# BRIX1 Ribosome biogenesis protein BRX1 homolog, Sus scrofa

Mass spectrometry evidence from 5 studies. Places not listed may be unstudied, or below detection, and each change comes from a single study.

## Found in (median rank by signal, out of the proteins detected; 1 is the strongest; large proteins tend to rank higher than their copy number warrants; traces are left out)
- pancreatic ductal organoids; #1700 of 8300 (1 study)
- granulosa cells; #1300 of 3100 (1 study)
- anterior pituitary cells; #2800 of 6400 (1 study)
- pancreas; #3100 of 6900 (1 study)
- lung; #3800 of 6100 (1 study)